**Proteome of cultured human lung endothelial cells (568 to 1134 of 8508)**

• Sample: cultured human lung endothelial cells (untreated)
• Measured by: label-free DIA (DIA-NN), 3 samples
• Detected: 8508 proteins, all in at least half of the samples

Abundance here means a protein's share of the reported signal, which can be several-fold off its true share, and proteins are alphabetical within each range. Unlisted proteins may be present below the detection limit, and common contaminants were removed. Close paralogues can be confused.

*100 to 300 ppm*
• AARS1
• ABCB7
• ABCE1
• ACAA2
• ACADVL
• ACO2
• ACOT9
• ACP1
• ACTR1A
• ACTR1B/ACTR1A
• ADAMTS4
• ADH5
• ADIRF
• ADRM1
• ADSS2
• AHSA1
• AIMP1
• AIMP2
• AK1
• AK3
• AKAP12
• ALDH18A1
• ALDH1A1
• ALDH7A1
• ALYREF
• ANXA11
• ANXA3
• ANXA4
• AP1B1
• AP2A1
• AP2A2
• AP2B1
• AP2M1
• AP2S1
• API5
• ARL3
• ARL8B
• ARPC5L
• ARSA
• ATIC
• ATL3
• ATOX1
• ATP1B3
• ATP2A2
• ATP5F1D
• ATP5MJ
• ATP5PB
• ATP6V1A
• ATP6V1B1/ATP6V1B2
• ATP6V1B2
• BASP1
• BCAT1
• BCLAF1
• BLMH
• BLVRA
• BMPR2
• BOD1L1
• BZW2
• CAD
• CALD1
• CAND1
• CAPN1
• CAPRIN1
• CARS1
• CAST
• CBR1
• CCAR2
• CCN1
• CCN2
• CD151
• CD55
• CDH13
• CDH5
• CDV3
• CEPT1
• CFL2
• CHMP3
• CIRBP
• CLEC14A
• CLTB
• CMBL
• CNDP2
• CNN2
• CNN3
• CNPY2
• CNTNAP1
• COL1A1
• COL4A2
• COLGALT1
• COPE
• COPG1
• COPZ1
• COX5A
• COX6B1
• COX7A2
• COX7C
• CPNE1
• CPPED1
• CPSF6
• CPT1A
• CRIP2
• CRK
• CSK
• CSNK2B
• CSRP1
• CTNNA1
• CTNNA2/CTNNA1
• CTNNB1
• CTNND1
• CTSA
• CTSL
• CUSTOS
• CUTA
• CYB5B
• CYC1
• CYCS
• DAD1
• DARS1
• DBNL
• DCTN1
• DDAH2
• DDB1
• DDX1
• DDX17
• DDX21
• DDX23
• DDX39B
• DDX42
• DECR1
• DENR
• DHX15
• DLD
• DLST
• DNAJB11
• DNAJC3
• DNM1L
• DPM1
• DPP3
• DYNC1I2
• DYNC1LI2
• DYNLL1
• DYNLRB1
• DYSF
• ECE1
• EDC3
• EDF1
• EFEMP1
• EFHD2
• EHD1
• EIF2S1
• EIF2S2
• EIF2S3
• EIF3A
• EIF3B
• EIF3C
• EIF3D
• EIF3E
• EIF3F
• EIF3G
• EIF3H
• EIF4A2
• EIF4A3
• EIF4B
• EIF4E
• EIF4G1
• EIF4G2
• EIF5
• EIF5B
• ELOB
• ELOC
• EPB41L3
• EPRS1
• ERGIC1
• ESAM
• ESYT1
• ETF1
• ETFB
• ETHE1
• EXOC4
• F11R
• FAHD1
• FARSA
• FARSB
• FBLIM1
• FDPS
• FH
• FHL2
• FKBP3
• FKBP9
• FXR1
• GAA
• GALK1
• GARS1
• GART
• GBA1
• GBE1
• GDI1
• GET3
• GLB1
• GLG1
• GLOD4
• GLRX
• GMPS
• GNB1
• GNB2
• GNG12
• GOLGA4
• GPX8
• GRHPR
• GRPEL1
• GSR
• GSS
• GSTK1
• GYG1
• H1-0
• HARS1
• HCLS1
• HDGF
• HDLBP
• HEBP2
• HEXA
• HLA-A
• HMGA2
• HMOX2
• HNRNPA0
• HNRNPF
• HNRNPH2
• HNRNPH3
• HNRNPR
• HNRNPUL1
• HP1BP3
• HPCAL1
• HSD17B10
• HSD17B4
• HSPH1
• IARS1
• IDH2
• IER3IP1
• IFI16
• IGF2BP3
• IKBIP
• ILK
• IMMT
• IPO5
• IPO7
• ITGA2
• ITGA6
• ITGAV
• ITGB4
• JPT1
• JUP
• KARS1
• KIF2A
• KIF5C/KIF5B
• KPNA2
• KPNA3
• KPNA6
• KRT18
• KRT7
• KYAT3
• LAMB1
• LAMC1
• LAP3
• LARS1
• LGALS3
• LIMS1
• LMNB2
• LPP
• LRPPRC
• LSM3
• LSM4
• LSM7
• LTA4H
• LYVE1
• MACF1
• MANF
• MAP1B
• MAP1LC3A
• MAP2K1
• MAPK3
• MAPRE1
• MARCKSL1
• MAT2A
• MAT2B
• MATR3
• MCM7
• MCTS1
• MGP
• MGST3
• MMP14
• MMRN2
• MOGS
• MPDU1
• MT-ATP6
• MT2A/MT1E/MT1X
• MTCH2
• MTDH
• MTHFD1
• MYG1
• MYH10
• MYH14
• NAA15
• NAGK
• NAP1L4
• NAPA
• NARS1
• NAXE
• NDRG1
• NDUFA10
• NDUFA4
• NDUFA8
• NDUFA9
• NDUFB10
• NDUFB8
• NDUFS3
• NDUFV2
• NECAP2
• NHP2
• NIBAN2
• NIPSNAP1
• NMT1
• NNMT
• NNT
• NOP58
• NOS3
• NPEPPS
• NPEPPSL1/NPEPPS
• NSF
• NSFL1C
• NUCB1
• NUCB2
• NUCKS1
• NUDC
• NUDT21
• NUP93
• OAT
• OSTC
• OSTF1
• OTUB1
• P3H1
• PA2G4
• PABPC4
• PAFAH1B3
• PAK2
• PALM2AKAP2
• PAPSS2
• PARP1
• PCMT1
• PCYOX1
• PDCD5
• PDCD6
• PDHB
• PDIA5
• PDK3
• PDLIM4
• PDLIM5
• PDS5A
• PEA15
• PFDN1
• PFDN6
• PFKL
• PGM2
• PGM3
• PGRMC1
• PGRMC2
• PHPT1
• PIR
• PLBD2
• PLOD1
• PLOD2
• PLOD3
• PLPBP
• PMM2
• POLR2B
• PON2
• PPM1F
• PPM1G
• PPP1CA
• PPP1CC/PPP1CA/PPP1CB
• PPP1R14B
• PPP1R18
• PPP2R2A
• PRAF2
• PRDX4
• PRKACA/PRKACB
• PRKAR1A
• PRPF19
• PRPF8
• PRSS23
• PSMA2
• PSMA3
• PSMA4
• PSMA5
• PSMA6
• PSMB3
• PSMB4
• PSMB5
• PSMB6
• PSMB7
• PSMC2
• PSMC3
• PSMC5
• PSMC6
• PSMD1
• PSMD11
• PSMD12
• PSMD13
• PSMD2
• PSMD3
• PSMD4
• PSMD5
• PSMD6
• PSMD7
• PSMD8
• PSPC1
• PTGR1
• PTPA
• PTTG1IP
• PUF60
• PXDN
• PYGB
• QARS1
• RAB10
• RAB11B
• RAB1B
• RAB5C
• RAD23B
• RALY
• RARS1
• RASIP1
• RBM14
• RBM39
• RBM4B/RBM4
• RCC1
• RCN3
• RDX
• RECQL
• REEP5
• REXO2
• RNPEP
• RNPS1
• RO60
• RPE
• RPL36A/RPL36AL
• RPN2
• RPS23
• RPS27L
• RRBP1
• RSL1D1
• RTF1
• RTRAF
• RUVBL1
• RUVBL2
• S100A16
• SAP18
• SAR1A
• SARNP
• SARS1
• SBDS
• SCCPDH
• SCRN1
• SDCBP
• SDHB
• SEC11A
• SEC13
• SEC23A
• SEC61A1
• SEC61G
• SEPTIN9
• SERBP1
• SERPINB1
• SF1
• SF3A3
• SF3B2
• SF3B3
• SFXN1
• SFXN3
• SGSH
• SH3BGRL
• SH3GL1
• SH3PXD2B
• SHMT2
• SKP1
• SLC25A24
• SMC3
• SMS
• SNCA
• SNRNP200
• SNRPB
• SNRPC
• SNRPD1
• SNRPD3
• SNRPGP15/SNRPG
• SNTB2
• SNX12
• SQOR
• SRM
• SRP14
• SRP9
• SRRM2
• SRRT
• SRSF11
• SRSF6
• SRSF9
• SSB
• SSBP1
• STOML2
• STRAP
• STRBP
• STT3A
• STX12
• STX7
• SUCLG1
• SUMO1
• SWAP70
• SYNCRIP
• SYPL1
• TARDBP
• TARS1
• TAX1BP3
• TIGAR
• TIMM13
• TM9SF3
• TMA7
• TMED10
• TMED9
• TMEM43
• TMOD3
• TOP1
• TOR1AIP1
• TP53I3
• TRA2B
• TRIM25
• TRPV2
• TSPO
• TUBB2A/TUBB2B
• TUBB3
• TXNDC12
• TXNRD1
• U2AF1
• U2AF2
• UBA2
• UBE2D3/UBE2D2
• UBE2K
• UBE2M
• UFC1
• UFD1
• UFM1
• UGGT1
• UQCRC2
• UQCRFS1
• UROD
• USO1
• USP14
• USP5
• VAMP5
• VARS1
• VASP
• VBP1
• VDAC3
• VPS35
• VTA1
• YARS1
• YBX1
• YBX3
• YKT6
• YWHAH